Title: Oryza sativa ERG3 (Elicitor-responsive protein 3)

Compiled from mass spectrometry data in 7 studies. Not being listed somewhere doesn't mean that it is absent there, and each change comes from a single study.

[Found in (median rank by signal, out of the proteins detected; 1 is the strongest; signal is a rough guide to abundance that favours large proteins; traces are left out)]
seed | #1100 of 6000 (1 study)
shoot (Oryza sativa with Rhizoctonia solani) | #1300 of 4300 (1 study)
shoot | #1400 of 4300 (1 study)
leaf | #2000 of 6200 (5 studies, 980 to 4000)
seedling | #2400 of 4200 (1 study)

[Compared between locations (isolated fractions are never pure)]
Oryza sativa; seed vs leaf: 4-fold higher (n=3)